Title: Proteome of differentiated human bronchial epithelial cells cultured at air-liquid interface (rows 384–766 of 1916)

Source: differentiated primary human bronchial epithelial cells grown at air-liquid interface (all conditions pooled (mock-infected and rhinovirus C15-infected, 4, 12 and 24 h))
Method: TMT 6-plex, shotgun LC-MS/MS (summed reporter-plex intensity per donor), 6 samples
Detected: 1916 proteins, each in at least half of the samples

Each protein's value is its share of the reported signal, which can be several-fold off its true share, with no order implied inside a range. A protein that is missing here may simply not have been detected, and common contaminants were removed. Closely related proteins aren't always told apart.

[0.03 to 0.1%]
Gene,Protein
ACTN1,Alpha-actinin-1
ACTR3,Actin-related protein 3
AHSA1,Activator of 90 kDa heat shock protein ATPase homolog 1
AKR1C3/AKR1C4,Aldo-keto reductase family 1 member C3
AKR7A2,Aflatoxin B1 aldehyde reductase member 2
ALDH7A1,Alpha-aminoadipic semialdehyde dehydrogenase
ATIC,Bifunctional purine biosynthesis protein ATIC
ATP5IF1,"ATPase inhibitor, mitochondrial"
BASP1,Brain acid soluble protein 1
CAT,Catalase
CCAR2,Cell cycle and apoptosis regulator protein 2
CDH1,Cadherin-1
CIRBP,Cold-inducible RNA-binding protein
CKMT1A,"Creatine kinase U-type, mitochondrial"
CLU,Clusterin
CMPK1,UMP-CMP kinase
COPA,Coatomer subunit alpha
COX4I1,"Cytochrome c oxidase subunit 4 isoform 1, mitochondrial"
COX5A,"Cytochrome c oxidase subunit 5A, mitochondrial"
COX6B1,Cytochrome c oxidase subunit 6B1
CTSH,Pro-cathepsin H
CXCL17,C-X-C motif chemokine 17
CYB5A,Cytochrome b5
DCTN2,Dynactin subunit 2
DDAH1,"N(G),N(G)-dimethylarginine dimethylaminohydrolase 1"
DDT/DDTL,D-dopachrome decarboxylase
DSTN,Destrin
DYNC2H1,Cytoplasmic dynein 2 heavy chain 1
EEF1B2,Elongation factor 1-beta
EEF1D,Elongation factor 1-delta
EIF4A1,Eukaryotic initiation factor 4A-I
EML2,Echinoderm microtubule-associated protein-like 2
FARSB,Phenylalanine--tRNA ligase beta subunit
GLUD1/GLUD2,"Glutamate dehydrogenase 1, mitochondrial"
GSS,Glutathione synthetase
GSTO1,Glutathione S-transferase omega-1
H3-7,Histone H3-7
HADHB,"Trifunctional enzyme subunit beta, mitochondrial"
HINT2,Adenosine 5'-monophosphoramidase HINT2
HMGB3,High mobility group protein B3
HNRNPAB,Heterogeneous nuclear ribonucleoprotein A/B
HNRNPUL2,Heterogeneous nuclear ribonucleoprotein U-like protein 2
HSD17B10,3-hydroxyacyl-CoA dehydrogenase type-2
IMMT,MICOS complex subunit MIC60
KHDRBS1,"KH domain-containing, RNA-binding, signal transduction-associated protein 1"
LRPPRC,"Leucine-rich PPR motif-containing protein, mitochondrial"
MAOA,Amine oxidase [flavin-containing] A
MTCH2,Mitochondrial carrier homolog 2
MYOF,Myoferlin
NIT2,Omega-amidase NIT2
NUDC,Nuclear migration protein nudC
NUTF2,Nuclear transport factor 2
PITRM1,"Presequence protease, mitochondrial"
PPA2,"Inorganic pyrophosphatase 2, mitochondrial"
PRDX3,"Thioredoxin-dependent peroxide reductase, mitochondrial"
PRKAR2A,cAMP-dependent protein kinase type II-alpha regulatory subunit
PSMA1,Proteasome subunit alpha type-1
PSMA2,Proteasome subunit alpha type-2
PSMA7,Proteasome subunit alpha type-7
PSMC6,26S proteasome regulatory subunit 10B
PSMD11,26S proteasome non-ATPase regulatory subunit 11
PSME2,Proteasome activator complex subunit 2
RAB11B/RAB11A,Ras-related protein Rab-11B
RAB6A/RAB6B,Ras-related protein Rab-6A
RAD23B,UV excision repair protein RAD23 homolog B
RALY,RNA-binding protein Raly
RARS1,"Arginine--tRNA ligase, cytoplasmic"
RPL13A,Large ribosomal subunit protein uL13
RPL17,Large ribosomal subunit protein uL22
RPL22,Large ribosomal subunit protein eL22
RPL24,Large ribosomal subunit protein eL24
RPL28,Large ribosomal subunit protein eL28
RPL31,Large ribosomal subunit protein eL31
RPL35,Large ribosomal subunit protein uL29
RPL5,Large ribosomal subunit protein uL18
RPL7A,Large ribosomal subunit protein eL8
RPS15A,Small ribosomal subunit protein uS8
RPS17,Small ribosomal subunit protein eS17
RPS18,Small ribosomal subunit protein uS13
RPS20,Small ribosomal subunit protein uS10
RSPH4A,Radial spoke head protein 4 homolog A
S100A2,Protein S100-A2
S100P,Protein S100-P
SERBP1,SERPINE1 mRNA-binding protein 1
SLC25A24,Mitochondrial adenyl nucleotide antiporter SLC25A24
TMSB4X,Thymosin beta-4
TNC,Tenascin
TRA2B,Transformer-2 protein homolog beta
TSPO,Translocator protein
TXNRD1,"Thioredoxin reductase 1, cytoplasmic"
UQCRC2,"Cytochrome b-c1 complex subunit 2, mitochondrial"
USP5,Ubiquitin carboxyl-terminal hydrolase 5
VAPA,Vesicle-associated membrane protein-associated protein A
VCL,Vinculin
WARS1,"Tryptophan--tRNA ligase, cytoplasmic"
XPO1,Exportin-1
YWHAQ,14-3-3 protein theta

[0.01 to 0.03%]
Gene,Name
AARS1,"Alanine--tRNA ligase, cytoplasmic"
ACADM,"Medium-chain specific acyl-CoA dehydrogenase, mitochondrial"
ACADSB,"Short/branched chain specific acyl-CoA dehydrogenase, mitochondrial"
ACAT1,"Acetyl-CoA acetyltransferase, mitochondrial"
ACAT2,"Acetyl-CoA acetyltransferase, cytosolic"
ACIN1,Apoptotic chromatin condensation inducer in the nucleus
ACLY,ATP-citrate synthase
ADSS2,Adenylosuccinate synthetase isozyme 2
AIFM1,"Apoptosis-inducing factor 1, mitochondrial"
AIMP1,Aminoacyl tRNA synthase complex-interacting multifunctional protein 1
AK2,"Adenylate kinase 2, mitochondrial"
ALDH3A2,Aldehyde dehydrogenase family 3 member A2
ALDOC,Fructose-bisphosphate aldolase C
ANP32B,Acidic leucine-rich nuclear phosphoprotein 32 family member B
AP2A1,AP-2 complex subunit alpha-1
API5,Apoptosis inhibitor 5
ARCN1,Coatomer subunit delta
ARHGAP1,Rho GTPase-activating protein 1
ARL3,ADP-ribosylation factor-like protein 3
ARL6IP5,PRA1 family protein 3
ARPC2,Actin-related protein 2/3 complex subunit 2
ARPC3,Actin-related protein 2/3 complex subunit 3
ATAD3A/ATAD3B,ATPase family AAA domain-containing protein 3A
ATP1B1,Sodium/potassium-transporting ATPase subunit beta-1
ATP5MG,"ATP synthase F(0) complex subunit g, mitochondrial"
ATP6V1A,V-type proton ATPase catalytic subunit A
BCAP31,B-cell receptor-associated protein 31
BLVRA,Biliverdin reductase A
BLVRB,Flavin reductase (NADPH)
BPNT1,"3'(2'),5'-bisphosphate nucleotidase 1"
BTF3,Transcription factor BTF3
C11orf54,Ester hydrolase C11orf54
C3,Complement C3
CACYBP,Calcyclin-binding protein
CAMK2D,Calcium/calmodulin-dependent protein kinase type II subunit delta
CAPG,Macrophage-capping protein
CAPZB,F-actin-capping protein subunit beta
CBX3,Chromobox protein homolog 3
CCDC170,Coiled-coil domain-containing protein 170
CD59,CD59 glycoprotein
CDC5L,Cell division cycle 5-like protein
CETN2,Centrin-2
CIB1,Calcium and integrin-binding protein 1
CISD1,CDGSH iron-sulfur domain-containing protein 1
CLIC6,Chloride intracellular channel protein 6
CLTA,Clathrin light chain A
COPB1,Coatomer subunit beta
COPB2,Coatomer subunit beta'
CORO1B,Coronin-1B
COX5B,"Cytochrome c oxidase subunit 5B, mitochondrial"
COX7A2,"Cytochrome c oxidase subunit 7A2, mitochondrial"
CPNE3,Copine-3
CTNNB1,Catenin beta-1
CYB5R3,NADH-cytochrome b5 reductase 3
DARS1,"Aspartate--tRNA ligase, cytoplasmic"
DAZAP1,DAZ-associated protein 1
DDB1,DNA damage-binding protein 1
DDX3X,ATP-dependent RNA helicase DDX3X
DEK,Protein DEK
DLAT,"Dihydrolipoyllysine-residue acetyltransferase component of pyruvate dehydrogenase complex, mitochondrial"
DLST,"Dihydrolipoyllysine-residue succinyltransferase component of 2-oxoglutarate dehydrogenase complex, mitochondrial"
DNAJA1,DnaJ homolog subfamily A member 1
DNAJA4,DnaJ homolog subfamily A member 4
DNAJB1,DnaJ homolog subfamily B member 1
DNPH1,5-hydroxymethyl-dUMP N-hydrolase
DPP3,Dipeptidyl peptidase 3
DSG2,Desmoglein-2
ECI1,"Enoyl-CoA delta isomerase 1, mitochondrial"
EFHC1,EF-hand domain-containing protein 1
EFTUD2,116 kDa U5 small nuclear ribonucleoprotein component
EIF3A,Eukaryotic translation initiation factor 3 subunit A
EIF3B,Eukaryotic translation initiation factor 3 subunit B
EIF4A3,Eukaryotic initiation factor 4A-III
EIF4B,Eukaryotic translation initiation factor 4B
EIF4G1,Eukaryotic translation initiation factor 4 gamma 1
EIF6,Eukaryotic translation initiation factor 6
ELOB,Elongin-B
ERH,Enhancer of rudimentary homolog
ERLIN2,Erlin-2
EWSR1,RNA-binding protein EWS
F11R,Junctional adhesion molecule A
FH,"Fumarate hydratase, mitochondrial"
FUBP1,Far upstream element-binding protein 1
FUCA1,Tissue alpha-L-fucosidase
G3BP1,Ras GTPase-activating protein-binding protein 1
G6PD,Glucose-6-phosphate 1-dehydrogenase
GAA,Lysosomal alpha-glucosidase
GAR1,H/ACA ribonucleoprotein complex subunit 1
GGH,Gamma-glutamyl hydrolase
GLB1,Beta-galactosidase
GLIPR2,Golgi-associated plant pathogenesis-related protein 1
GLRX,Glutaredoxin-1
GM2A,Ganglioside GM2 activator
GNB1,Guanine nucleotide-binding protein G(I)/G(S)/G(T) subunit beta-1
GNG12,Guanine nucleotide-binding protein G(I)/G(S)/G(O) subunit gamma-12
GNS,N-acetylglucosamine-6-sulfatase
GOT1,"Aspartate aminotransferase, cytoplasmic"
GSTA1,Glutathione S-transferase A1
GSTK1,Glutathione S-transferase kappa 1
GTF2I,General transcription factor II-I
H1-10,Histone H1.10
HADH,"Hydroxyacyl-coenzyme A dehydrogenase, mitochondrial"
HDGF,Hepatoma-derived growth factor
HEBP2,Heme-binding protein 2
HEXA,Beta-hexosaminidase subunit alpha
HMGA1,High mobility group protein HMG-I/HMG-Y
HMGCL,"Hydroxymethylglutaryl-CoA lyase, mitochondrial"
HMGN3,High mobility group nucleosome-binding domain-containing protein 3
HNRNPDL,Heterogeneous nuclear ribonucleoprotein D-like
HNRNPR,Heterogeneous nuclear ribonucleoprotein R
HNRNPUL1,Heterogeneous nuclear ribonucleoprotein U-like protein 1
HSBP1,Heat shock factor-binding protein 1
HSD17B12,Very-long-chain 3-oxoacyl-CoA reductase
HSD17B4,Peroxisomal multifunctional enzyme type 2
HSP90AB2P,Putative heat shock protein HSP 90-beta 2
HSPA4L,Heat shock 70 kDa protein 4L
HYOU1,Hypoxia up-regulated protein 1
IARS2,"Isoleucine--tRNA ligase, mitochondrial"
IFI16,Gamma-interferon-inducible protein 16
IFT27,Intraflagellar transport protein 27 homolog
IPO5,Importin-5
IVD,"Isovaleryl-CoA dehydrogenase, mitochondrial"
KIF5B,Kinesin-1 heavy chain
LANCL1,Glutathione S-transferase LANCL1
LASP1,LIM and SH3 domain protein 1
LCN2,Neutrophil gelatinase-associated lipocalin
LMAN2,Vesicular integral-membrane protein VIP36
LMNB2,Lamin-B2
LRRC46,Leucine-rich repeat-containing protein 46
LRRC59,Leucine-rich repeat-containing protein 59
LYPLA1,Acyl-protein thioesterase 1
LZTFL1,Leucine zipper transcription factor-like protein 1
MACROH2A2,Core histone macro-H2A.2
MAP1A,Microtubule-associated protein 1A
MAPRE3,Microtubule-associated protein RP/EB family member 3
MARS1,"Methionine--tRNA ligase, cytoplasmic"
MB,Myoglobin
MGST1,Microsomal glutathione S-transferase 1
MT-CO2,Cytochrome c oxidase subunit 2
NAP1L1,Nucleosome assembly protein 1-like 1
NAP1L4,Nucleosome assembly protein 1-like 4
NAXE,NAD(P)H-hydrate epimerase
NDRG2,Protein NDRG2
NDUFA4,Cytochrome c oxidase subunit NDUFA4
NDUFAB1,"Acyl carrier protein, mitochondrial"
NDUFS1,"NADH-ubiquinone oxidoreductase 75 kDa subunit, mitochondrial"
NDUFS2,"NADH dehydrogenase [ubiquinone] iron-sulfur protein 2, mitochondrial"
NHERF1,Na(+)/H(+) exchange regulatory cofactor NHE-RF1
NIBAN2,Protein Niban 2
NIPSNAP2,Protein NipSnap homolog 2
NPC2,NPC intracellular cholesterol transporter 2
NUMA1,Nuclear mitotic apparatus protein 1
OAT,"Ornithine aminotransferase, mitochondrial"
OGDH,2-oxoglutarate dehydrogenase complex component E1
PA2G4,Proliferation-associated protein 2G4
PAFAH1B2,Platelet-activating factor acetylhydrolase IB subunit alpha2
PAFAH1B3,Platelet-activating factor acetylhydrolase IB subunit alpha1
PAICS,Bifunctional phosphoribosylaminoimidazole carboxylase/phosphoribosylaminoimidazole succinocarboxamide synthetase
PDHB,"Pyruvate dehydrogenase E1 component subunit beta, mitochondrial"
PDXK,Pyridoxal kinase
PFKL,"ATP-dependent 6-phosphofructokinase, liver type"
PFKP,"ATP-dependent 6-phosphofructokinase, platelet type"
PGM1,Phosphoglucomutase-1
PGRMC1,Membrane-associated progesterone receptor component 1
PIR,Pirin
PPID,Peptidyl-prolyl cis-trans isomerase D
PPOX,Protoporphyrinogen oxidase
PRKCSH,Glucosidase 2 subunit beta
PRMT1,Protein arginine N-methyltransferase 1
PRPF19,Pre-mRNA-processing factor 19
PRRC1,Protein PRRC1
PSMA3,Proteasome subunit alpha type-3
PSMA6,Proteasome subunit alpha type-6
PSMB2,Proteasome subunit beta type-2
PSMB4,Proteasome subunit beta type-4
PSMC2,26S proteasome regulatory subunit 7
PSMC3,26S proteasome regulatory subunit 6A
PSMC5,26S proteasome regulatory subunit 8
PSMD13,26S proteasome non-ATPase regulatory subunit 13
PSMD2,26S proteasome non-ATPase regulatory subunit 2
PSPC1,Paraspeckle component 1
PTGR1,Prostaglandin reductase 1
PTMA,Prothymosin alpha
PTPA,Serine/threonine-protein phosphatase 2A activator
PURA,Transcriptional activator protein Pur-alpha
PYCARD,Apoptosis-associated speck-like protein containing a CARD
QARS1,Glutamine--tRNA ligase
RAB5C,Ras-related protein Rab-5C
RANBP1,Ran-specific GTPase-activating protein
RBBP9,Serine hydrolase RBBP9
RO60,RNA-binding protein RO60
RP1,Oxygen-regulated protein 1
RPL15,Large ribosomal subunit protein eL15
RPL18A,Large ribosomal subunit protein eL20
RPL19,Large ribosomal subunit protein eL19
RPL21,Large ribosomal subunit protein eL21
RPL23A,Large ribosomal subunit protein uL23
RPL26/RPL26L1,Large ribosomal subunit protein uL24
RPL27,Large ribosomal subunit protein eL27
RPL27A,Large ribosomal subunit protein uL15
RPL29,Large ribosomal subunit protein eL29
RPL30,Large ribosomal subunit protein eL30
RPL32,Large ribosomal subunit protein eL32
RPL34,Large ribosomal subunit protein eL34
RPL35A,Large ribosomal subunit protein eL33
RPL37,Large ribosomal subunit protein eL37
RPN2,Dolichyl-diphosphooligosaccharide--protein glycosyltransferase subunit 2
RPS10,Small ribosomal subunit protein eS10
RPS14,Small ribosomal subunit protein uS11
RPS23,Small ribosomal subunit protein uS12
RPS24,Small ribosomal subunit protein eS24
RPS26/RPS26P11,Small ribosomal subunit protein eS26
RPS6,Small ribosomal subunit protein eS6
RRBP1,Ribosome-binding protein 1
RSPH1,Radial spoke head 1 homolog
RSPH9,Radial spoke head protein 9 homolog
RTCB,RNA-splicing ligase RtcB homolog
S100A16,Protein S100-A16
SAFB,Scaffold attachment factor B1
SAMM50,Sorting and assembly machinery component 50 homolog
SARS1,"Serine--tRNA ligase, cytoplasmic"
SAXO2,Stabilizer of axonemal microtubules 2
SCCPDH,Saccharopine dehydrogenase-like oxidoreductase
SCP2,Sterol carrier protein 2
SDHB,"Succinate dehydrogenase [ubiquinone] iron-sulfur subunit, mitochondrial"
SEPTIN9,Septin-9
SF1,Splicing factor 1
SF3B1,Splicing factor 3B subunit 1
SF3B2,Splicing factor 3B subunit 2
SH3BGRL,Adapter SH3BGRL
SKP1,S-phase kinase-associated protein 1
SLC25A1,"Tricarboxylate transport protein, mitochondrial"
SMIM22,Small integral membrane protein 22
SNRNP200,U5 small nuclear ribonucleoprotein 200 kDa helicase
SNRPA,U1 small nuclear ribonucleoprotein A
SNRPA1,U2 small nuclear ribonucleoprotein A'
SNRPB/SNRPN,Small nuclear ribonucleoprotein-associated proteins B and B'
SNRPD2,Small nuclear ribonucleoprotein Sm D2
SNU13,NHP2-like protein 1
SORD,Sorbitol dehydrogenase
SPA17,Sperm surface protein Sp17
SPACA9,Sperm acrosome-associated protein 9
SPR,Sepiapterin reductase
SQOR,"Sulfide:quinone oxidoreductase, mitochondrial"
SRP14,Signal recognition particle 14 kDa protein
SRP9,Signal recognition particle 9 kDa protein
SRSF2/SRSF8,Serine/arginine-rich splicing factor 2
SRSF4,Serine/arginine-rich splicing factor 4
SRSF7,Serine/arginine-rich splicing factor 7
SSBP1,"Single-stranded DNA-binding protein, mitochondrial"
STOML2,"Stomatin-like protein 2, mitochondrial"
SUB1,Activated RNA polymerase II transcriptional coactivator p15
SUCLA2,"Succinate--CoA ligase [ADP-forming] subunit beta, mitochondrial"
SUCLG1,"Succinate--CoA ligase [ADP/GDP-forming] subunit alpha, mitochondrial"
SUCLG2,"Succinate--CoA ligase [GDP-forming] subunit beta, mitochondrial"
SUMO2/SUMO3,Small ubiquitin-related modifier 2
TACSTD2,Tumor-associated calcium signal transducer 2
TAF15,TATA-binding protein-associated factor 2N
TARDBP,TAR DNA-binding protein 43
TBCA,Tubulin-specific chaperone A
THRAP3,Thyroid hormone receptor-associated protein 3
TMED2,Transmembrane emp24 domain-containing protein 2
TMEM231,Transmembrane protein 231
TMPO,"Lamina-associated polypeptide 2, isoforms beta/gamma"
TPP1,Tripeptidyl-peptidase 1
TPP2,Tripeptidyl-peptidase 2
TPT1,Translationally-controlled tumor protein
TRIM29,Tripartite motif-containing protein 29
TSPAN1,Tetraspanin-1
TST,Thiosulfate sulfurtransferase
TSTD1,Thiosulfate:glutathione sulfurtransferase
TUBB3,Tubulin beta-3 chain
TXNDC17,Thioredoxin domain-containing protein 17
TXNDC5,Thioredoxin domain-containing protein 5
TYMP,Thymidine phosphorylase
UBAP2L,Ubiquitin-associated protein 2-like
UBE2D2/UBE2D3,Ubiquitin-conjugating enzyme E2 D2
UBE2I,SUMO-conjugating enzyme UBC9
UBE2V1,Ubiquitin-conjugating enzyme E2 variant 1
UFM1,Ubiquitin-fold modifier 1
UQCRFS1/UQCRFS1P1,"Cytochrome b-c1 complex subunit Rieske, mitochondrial"
UQCRH/UQCRHL,"Cytochrome b-c1 complex subunit 6, mitochondrial"
VPS29,Vacuolar protein sorting-associated protein 29
VPS35,Vacuolar protein sorting-associated protein 35
VPS4B,Vacuolar protein sorting-associated protein 4B
YBX1,Y-box-binding protein 1